**Enterococcus faecalis [Citrate [pro-3S]-lyase] ligase (citC)**

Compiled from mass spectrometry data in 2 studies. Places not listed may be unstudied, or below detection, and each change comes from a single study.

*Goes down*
• 4 h vs 1 h after dilution into fresh BHI [Enterococcus faecalis OG1RF cultures in BHI broth]: 1.9-fold (n=3)
• 6 h vs 1 h after dilution into fresh BHI [Enterococcus faecalis OG1RF cultures in BHI broth]: 1.5-fold (n=3)

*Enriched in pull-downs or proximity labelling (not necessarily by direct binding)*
• probe A-PM-P2 50 µM vs DMSO [probe-labelled Enterococcus faecalis V583 cells, avidin pull-down]: quantified only in P2 50 µM (n=4)